Streptomyces coelicolor SCO1790 (Tetratricopeptide repeat protein) [Q9S210]

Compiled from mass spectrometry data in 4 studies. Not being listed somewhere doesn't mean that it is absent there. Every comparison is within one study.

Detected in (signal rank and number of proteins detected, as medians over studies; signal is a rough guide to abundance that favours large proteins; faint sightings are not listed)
- cultured cells; rank 890 of 1600 (3 studies, 250 to 1000)

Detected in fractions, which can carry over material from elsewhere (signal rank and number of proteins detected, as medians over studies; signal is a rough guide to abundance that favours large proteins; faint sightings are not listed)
- cultured cells, 70S ribosome fraction; rank 64 of 390 (1 study)

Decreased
- 41 h vs 29 h after inoculation (after vs before phosphate depletion) [mycelium of Streptomyces coelicolor M145 from batch fermentations]: 17x (n=3)
- wblC deletion vs wild type, both treated with tetracycline [70S ribosome fractions from Streptomyces coelicolor A3(2) wblC deletion mutant cells vs 70S ribosome fractions from wild-type Streptomyces coelicolor A3(2) cells]: 2.1x (n=4)